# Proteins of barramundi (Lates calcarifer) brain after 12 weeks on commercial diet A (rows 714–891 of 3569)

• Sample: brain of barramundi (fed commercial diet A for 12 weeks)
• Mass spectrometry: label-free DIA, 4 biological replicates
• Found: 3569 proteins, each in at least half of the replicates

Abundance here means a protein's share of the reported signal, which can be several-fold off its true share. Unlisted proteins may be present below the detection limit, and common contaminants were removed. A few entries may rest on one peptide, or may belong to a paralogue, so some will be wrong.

| rank | gene or accession | name | share (%) |
| --- | --- | --- | --- |
| 714 | CCT6B | Chaperonin containing TCP1, subunit 6A (zeta 1) (T-complex protein 1 subunit zeta) | 0.016 |
| 715 | RTEL1 | Large ribosomal subunit protein eL22 (60S ribosomal protein L22) | 0.016 |
| 716 | ETHE1 | ETHE1 persulfide dioxygenase (Persulfide dioxygenase ETHE1, mitochondrial) | 0.016 |
| 717 | AIFM1 | Apoptosis inducing factor mitochondrion associated 1 (Apoptosis-inducing factor 1, mitochondrial isoform X2) | 0.016 |
| 718 | A0A4W6F1C1 | PVR cell adhesion molecule related 2 like | 0.016 |
| 719 | cltca | Clathrin heavy chain | 0.016 |
| 720 | EPB41L1 | Erythrocyte membrane protein band 4.1 like 1 | 0.016 |
| 721 | ALDH1L1 | 10-formyltetrahydrofolate dehydrogenase (EC 1.5.1.6) | 0.016 |
| 722 | NDUFS2 | NADH dehydrogenase [ubiquinone] iron-sulfur protein 2, mitochondrial (Complex I-49kD) (NADH-ubiquinone oxidoreductase 49 kDa subunit) | 0.016 |
| 723 | LOC108886538 | Inter-alpha-trypsin inhibitor heavy chain 3b, tandem duplicate 2 (Inter-alpha-trypsin inhibitor heavy chain H3 isoform X1) | 0.016 |
| 724 | PAFAH1B1 | Lissencephaly-1 homolog | 0.016 |
| 725 | PRKCD | Protein kinase C delta type (EC 2.7.11.13) (nPKC-delta) | 0.016 |
| 726 | YJEFN3 | YjeF N-terminal domain-containing 3 | 0.016 |
| 727 | LOC108898131 | 14-3-3-like protein | 0.016 |
| 728 | LOC108894289 | Large ribosomal subunit protein uL11 (60S ribosomal protein L12) | 0.016 |
| 729 | ADAP1 | ArfGAP with dual PH domains 1 | 0.016 |
| 730 | bhmt | Betaine--homocysteine S-methyltransferase 1 (Betaine-homocysteine methyltransferase) | 0.016 |
| 731 | NRCAM | Neuronal cell adhesion molecule a | 0.015 |
| 732 | LOC108900400 | Glutathione S-transferase A (Glutathione S-transferase rho) | 0.015 |
| 733 | NAMPT | Nicotinamide phosphoribosyltransferase (NAmPRTase) (EC 2.4.2.12) | 0.015 |
| 734 | LOC108873442 | Cytochrome c oxidase subunit NDUFA4 | 0.015 |
| 735 | HSPE1 | 10 kDa heat shock protein, mitochondrial (10 kDa chaperonin) (Chaperonin 10) | 0.015 |
| 736 | A0A4W6DFB7 | Dehydrogenase/reductase (SDR family) member 13a, tandem duplicate 1 | 0.015 |
| 737 | CBLN2 | Cerebellin 2b precursor (Cerebellin-2b) | 0.015 |
| 738 | si:dkey-32e23.4 | Interferon-induced GTP-binding protein Mx (Interferon-inducible Mx protein) | 0.015 |
| 739 | RAB18 | RAB18B, member RAS onco family (Ras-related protein Rab-18-B) | 0.015 |
| 740 | PTPRZ1 | protein-tyrosine-phosphatase (EC 3.1.3.48) | 0.015 |
| 741 | arf3b | ADP-ribosylation factor | 0.015 |
| 742 | CSRP1 | Cysteine and glycine-rich protein 1 (Cysteine-rich protein 1) | 0.015 |
| 743 | GTPBP1 | GTP-binding protein 1 | 0.015 |
| 744 | prdx6 | Peroxiredoxin-6 | 0.015 |
| 745 | PTGES3 | Prostaglandin E synthase 3 (EC 5.3.99.3) (Cytosolic prostaglandin E2 synthase) | 0.015 |
| 746 | rusc1 | Uncharacterized protein rusc1 isoform X2 | 0.015 |
| 747 | A0A4W6ESW4 | Neural adhesion molecule L1.1 | 0.015 |
| 748 | TCP1 | T-complex protein 1 subunit alpha (CCT-alpha) | 0.015 |
| 749 | AHSA1 | AHA1, activator of heat shock protein ATPase homolog 1b (Activator of 90 kDa heat shock protein ATPase homolog 1b) | 0.015 |
| 750 | RPL7 | Large ribosomal subunit protein uL30 (60S ribosomal protein L7) | 0.015 |
| 751 | VAPB | VAMP associated protein B and C (Vesicle-associated membrane protein-associated protein B/C isoform X1) | 0.015 |
| 752 | ABI2 | Abl interactor 2 | 0.015 |
| 753 | LOC108881912 | Uncharacterized protein | 0.015 |
| 754 | HDGFL3 | HDGF like 3 (Hepatoma-derived growth factor-related protein 3 isoform X1) | 0.015 |
| 755 | FDXR | NADPH:adrenodoxin oxidoreductase, mitochondrial (EC 1.18.1.6) | 0.015 |
| 756 | AGL | Glycogen debranching enzyme (EC 2.4.1.25) (EC 3.2.1.33) (Glycogen debrancher) | 0.015 |
| 757 | TKT | Transketolase (EC 2.2.1.1) | 0.015 |
| 758 | FGB | Fibrinogen beta chain | 0.015 |
| 759 | PACSIN1 | Protein kinase C and casein kinase substrate in neurons 1a | 0.015 |
| 760 | CTNND1 | Catenin delta 1 (Catenin delta-1 isoform X2) | 0.015 |
| 761 | PSMB5 | Proteasome subunit beta | 0.015 |
| 762 | ISOC2 | Isochorismatase domain containing 2 (Isochorismatase domain-containing protein 2) | 0.015 |
| 763 | SLC2A1 | Solute carrier family 2 member 1 (Solute carrier family 2, facilitated glucose transporter member 1) | 0.015 |
| 764 | A0A4W6EA04 | peptidyl-tRNA hydrolase (EC 3.1.1.29) | 0.014 |
| 765 | GNB4 | Guanine nucleotide binding protein (G protein), beta polypeptide 4b (Guanine nucleotide-binding protein subunit beta-4) | 0.014 |
| 766 | RAB7A | RAB7a, member RAS oncogene family (Ras-related protein Rab-7a) | 0.014 |
| 767 | NDUFA9 | NADH dehydrogenase [ubiquinone] 1 alpha subcomplex subunit 9, mitochondrial (Complex I-39kD) (NADH-ubiquinone oxidoreductase 39 kDa subunit) | 0.014 |
| 768 | PNP | Purine nucleoside phosphorylase (EC 2.4.2.1) (Inosine phosphorylase) (Inosine-guanosine phosphorylase) | 0.014 |
| 769 | ppp3cb | Serine/threonine-protein phosphatase (EC 3.1.3.16) | 0.014 |
| 770 | NECTIN1 | Nectin cell adhesion molecule 1 | 0.014 |
| 771 | ATP6V1G1 | V-type proton ATPase subunit G | 0.014 |
| 772 | PRKCE | Protein kinase C (EC 2.7.11.13) | 0.014 |
| 773 | A0A4W6FG72 | RING-type E3 ubiquitin transferase (EC 2.3.2.27) | 0.014 |
| 774 | PFDN2 | Prefoldin subunit 2 | 0.014 |
| 775 | USP5 | Ubiquitin carboxyl-terminal hydrolase (EC 3.4.19.12) | 0.014 |
| 776 | DMXL2 | Dmx-like 2 | 0.014 |
| 777 | PDXK | Pyridoxal kinase (EC 2.7.1.35) (Pyridoxine kinase) | 0.014 |
| 778 | CARS1 | Cysteine--tRNA ligase, cytoplasmic (EC 6.1.1.16) (Cysteinyl-tRNA synthetase) | 0.014 |
| 779 | MPI | Mannose-6-phosphate isomerase (EC 5.3.1.8) | 0.014 |
| 780 | DCLK1 | non-specific serine/threonine protein kinase (EC 2.7.11.1) | 0.014 |
| 781 | GRID2IP | Grid2 interacting protein | 0.014 |
| 782 | MACROH2A1 | MacroH2A.1 histone | 0.014 |
| 783 | A0A4W6F1G7 | L1 cell adhesion molecule, paralog a | 0.014 |
| 784 | NDUFS6 | NADH dehydrogenase [ubiquinone] iron-sulfur protein 6, mitochondrial | 0.014 |
| 785 | PPA1 | inorganic diphosphatase (EC 3.6.1.1) | 0.014 |
| 786 | GNAZ | G protein subunit alpha z (Guanine nucleotide-binding protein G(Z) subunit alpha) | 0.014 |
| 787 | NFS1 | cysteine desulfurase (EC 2.8.1.7) | 0.014 |
| 788 | RPS7 | 40S ribosomal protein S7 | 0.014 |
| 789 | PAFAH1B2 | Platelet-activating factor acetylhydrolase IB subunit alpha2 (EC 3.1.1.47) (PAF acetylhydrolase 30 kDa subunit) (PAF-AH subunit beta) | 0.014 |
| 790 | klc1b | Kinesin light chain | 0.014 |
| 791 | camk2d2 | calcium/calmodulin-dependent protein kinase (EC 2.7.11.17) | 0.014 |
| 792 | A0A4W6FAS2 | Inter-alpha-trypsin inhibitor heavy chain 3 | 0.014 |
| 793 | A0A4W6FTI7 | Eukaryotic translation initiation factor 5A (eIF-5A) | 0.014 |
| 794 | ST13 | Hsc70-interacting protein (ST13 Hsp70 interacting protein) | 0.014 |
| 795 | A0A4W6DXS2 | Plectin a | 0.013 |
| 796 | NT5DC1 | 5'-nucleotidase domain containing 1 (5'-nucleotidase domain-containing protein 1) | 0.013 |
| 797 | RPS6 | 40S ribosomal protein S6 | 0.013 |
| 798 | GNB5 | Guanine nucleotide binding protein (G protein), beta 5a | 0.013 |
| 799 | RPL18 | Ribosomal protein L18 | 0.013 |
| 800 | CADM2 | Cell adhesion molecule 2a | 0.013 |
| 801 | YARS1 | Tyrosine--tRNA ligase (EC 6.1.1.1) (Tyrosyl-tRNA synthetase) | 0.013 |
| 802 | FAHD2A | Fumarylacetoacetate hydrolase domain containing 2A | 0.013 |
| 803 | MPHOSPH10 | Ferritin | 0.013 |
| 804 | KIF5B | Kinesin-like protein | 0.013 |
| 805 | NDUFS8 | NADH dehydrogenase [ubiquinone] iron-sulfur protein 8, mitochondrial (Complex I-23kD) (NADH-ubiquinone oxidoreductase 23 kDa subunit) | 0.013 |
| 806 | UCHL3 | Ubiquitin carboxyl-terminal hydrolase (EC 3.4.19.12) | 0.013 |
| 807 | CDK5 | Cell division protein kinase 5 | 0.013 |
| 808 | A0A4W6F112 | EGF-like domain-containing protein | 0.013 |
| 809 | prl | Prolactin | 0.013 |
| 810 | SNX2 | Sorting nexin 2 | 0.013 |
| 811 | SYT7 | Synaptotagmin 7 | 0.013 |
| 812 | LOC108873615 | Uncharacterized protein LOC108873615 | 0.013 |
| 813 | PRPF39 | PRP39 pre-mRNA processing factor 39 homolog (yeast) (Pre-mRNA-processing factor 39 isoform X1) | 0.013 |
| 814 | NPEPL1 | Aminopeptidase like 1 (Probable aminopeptidase NPEPL1) | 0.013 |
| 815 | CASQ1 | Calsequestrin | 0.013 |
| 816 | PSMB7 | Proteasome subunit beta | 0.013 |
| 817 | atp5mf | ATP synthase membrane subunit f (ATP synthase subunit f, mitochondrial) | 0.013 |
| 818 | A0A4W6D723 | Retinoblastoma binding protein 4 | 0.013 |
| 819 | CTTN | Cortactin | 0.013 |
| 820 | ube2v1 | Ubiquitin-conjugating enzyme E2 variant 1 | 0.013 |
| 821 | PIP4K2A | Phosphatidylinositol 5-phosphate 4-kinase type-2 alpha | 0.013 |
| 822 | MAP1LC3A | Microtubule-associated protein 1 light chain 3 alpha | 0.013 |
| 823 | DNAJC6 | DnaJ heat shock protein family (Hsp40) member C6 (Tyrosine-protein phosphatase auxilin isoform X3) | 0.013 |
| 824 | RPS26 | 40S ribosomal protein S26 | 0.013 |
| 825 | A0A4W6F9Y4 | Versican core protein (Chondroitin sulfate proteoglycan core protein 2) (Large fibroblast proteoglycan) (PG-M) | 0.013 |
| 826 | GSS | Glutathione synthetase (GSH-S) (EC 6.3.2.3) | 0.013 |
| 827 | STK3 | non-specific serine/threonine protein kinase (EC 2.7.11.1) | 0.013 |
| 828 | ETFB | Electron transfer flavoprotein subunit beta (Beta-ETF) | 0.013 |
| 829 | A0A4W6EY95 | Microtubule-associated protein | 0.013 |
| 830 | LRRC47 | Leucine rich repeat containing 47 (Leucine-rich repeat-containing protein 47) | 0.013 |
| 831 | QARS1 | glutamine--tRNA ligase (EC 6.1.1.18) (Glutaminyl-tRNA synthetase) | 0.013 |
| 832 | RPS14 | Ribosomal protein S14 | 0.013 |
| 833 | PHB1 | Prohibitin | 0.013 |
| 834 | PCCA | Propionyl-CoA carboxylase alpha chain, mitochondrial (EC 6.4.1.3) (Propanoyl-CoA:carbon dioxide ligase subunit alpha) | 0.013 |
| 835 | LOC108884428 | Carnitine O-palmitoyltransferase 1, liver isoform isoform X2 (Carnitine palmitoyltransferase 1C) | 0.013 |
| 836 | FKBP4 | peptidylprolyl isomerase (EC 5.2.1.8) | 0.013 |
| 837 | CLGN | Calmegin | 0.012 |
| 838 | PCCB | Propionyl-CoA carboxylase beta chain, mitochondrial (EC 6.4.1.3) (Propanoyl-CoA:carbon dioxide ligase subunit beta) | 0.012 |
| 839 | TLN2 | Talin 2a (Talin-2a isoform X1) | 0.012 |
| 840 | SLC8A2 | Sodium/calcium exchanger 2b (Solute carrier family 8 member 2b) | 0.012 |
| 841 | A0A4W6DMT0 | small monomeric GTPase (EC 3.6.5.2) | 0.012 |
| 842 | AK5 | Adenylate kinase 5 (Adenylate kinase isoenzyme 5) | 0.012 |
| 843 | pdcd6ip | Programmed cell death 6 interacting protein | 0.012 |
| 844 | EML2 | EMAP like 2 (Echinoderm microtubule-associated protein-like 2 isoform X1) | 0.012 |
| 845 | RAB6B | RAB6B, member RAS oncogene family a | 0.012 |
| 846 | ttyh1 | Protein tweety homolog | 0.012 |
| 847 | ARHGDIA | Rho GDP-dissociation inhibitor 1 (Rho-GDI alpha) | 0.012 |
| 848 | SLC27A4 | long-chain-fatty-acid--CoA ligase (EC 6.2.1.3) (Long-chain-fatty-acid--CoA ligase) | 0.012 |
| 849 | WDR77 | Methylosome protein WDR77 (Methylosome protein 50) (WD repeat-containing protein 77) | 0.012 |
| 850 | si:ch211-113g11.6 | Semaphorin-7A (Si:ch211-113g11.6) | 0.012 |
| 851 | si:ch211-107o10.3 | Retinol dehydrogenase 12 (Si:ch211-107o10.3) | 0.012 |
| 852 | SYN3 | Synapsin III (Synapsin-3) | 0.012 |
| 853 | A0A4W6G7L3 | Cadherin-1 | 0.012 |
| 854 | A0A4W6F8D9 | Sushi domain-containing protein | 0.012 |
| 855 | mpzl1l | Myelin protein zero-like 1 like | 0.012 |
| 856 | RPL19 | Ribosomal protein L19 | 0.012 |
| 857 | PSMC3 | Proteasome 26S subunit, ATPase 3 | 0.012 |
| 858 | ATP6V1F | V-type proton ATPase subunit F | 0.012 |
| 859 | LOC108900346 | Neuron-specific calcium-binding protein hippocalcin | 0.012 |
| 860 | NSFL1C | NSFL1 cofactor p47 (p97 cofactor p47) | 0.012 |
| 861 | LOC108885334 | Actin-related protein 2/3 complex subunit 5 | 0.012 |
| 862 | LOC108889364 | Myosin, heavy chain b | 0.012 |
| 863 | si:dkeyp-74b6.2 | Si:dkeyp-74b6.2 | 0.012 |
| 864 | CTSD | Cathepsin D (EC 3.4.23.5) | 0.012 |
| 865 | STOX1 | Storkhead box 1 (Storkhead-box protein 1 isoform X2) | 0.012 |
| 866 | PEA15 | Astrocytic phosphoprotein PEA-15 (15 kDa phosphoprotein enriched in astrocytes) | 0.012 |
| 867 | CAMK1D | Calcium/calmodulin-dependent protein kinase 1Da (Calcium/calmodulin-dependent protein kinase type 1D) | 0.012 |
| 868 | RPL4 | Ribosomal protein L4 | 0.012 |
| 869 | GRHPR | Glyoxylate reductase/hydroxypyruvate reductase | 0.012 |
| 870 | A0A4W6DCC0 | Cadherin-13 | 0.012 |
| 871 | RABGAP1 | RAB GTPase activating protein 1 (Rab GTPase-activating protein 1 isoform X1) | 0.012 |
| 872 | hsd17b12b | Hydroxysteroid (17-beta) dehydrogenase 12b (Very-long-chain 3-oxoacyl-CoA reductase-B) | 0.012 |
| 873 | A0A4W6EVE0 | Annexin | 0.012 |
| 874 | DSP | Desmoplakin | 0.012 |
| 875 | stom | Erythrocyte band 7 integral membrane protein (Stomatin) | 0.012 |
| 876 | ARL3 | ADP ribosylation factor like GTPase 3b (ADP-ribosylation factor-like protein 3 isoform X1) | 0.012 |
| 877 | UCHL5 | Ubiquitin carboxyl-terminal hydrolase (EC 3.4.19.12) | 0.012 |
| 878 | HPRT1 | Hypoxanthine phosphoribosyltransferase (EC 2.4.2.8) | 0.012 |
| 879 | TAX1BP1 | Tax1 (human T-cell leukemia virus type I) binding protein 1b (Tax1-binding protein 1 homolog B) | 0.012 |
| 880 | UGP2 | UTP--glucose-1-phosphate uridylyltransferase (EC 2.7.7.9) | 0.012 |
| 881 | LOC127140946 | CXADR-like membrane protein | 0.012 |
| 882 | CADM3 | Cell adhesion molecule 3 | 0.012 |
| 883 | PPP2R2D | Serine/threonine-protein phosphatase 2A 55 kDa regulatory subunit B | 0.011 |
| 884 | IST1 | IST1 homolog (Charged multivesicular body protein 8) | 0.011 |
| 885 | GSK3A | [tau protein] kinase (EC 2.7.11.26) | 0.011 |
| 886 | STX1A | Syntaxin-1A | 0.011 |
| 887 | epn1b | Epsin 1b (Epsin-1 isoform X3) | 0.011 |
| 888 | A0A4W6G4R5 | Cadherin-1 | 0.011 |
| 889 | GABRA1 | Gamma-aminobutyric acid receptor subunit alpha-1 (Gamma-aminobutyric acid type A receptor subunit alpha1) | 0.011 |
| 890 | FLOT1 | Flotillin | 0.011 |
| 891 | DYNLT3 | Dynein light chain Tctex-type 3 | 0.011 |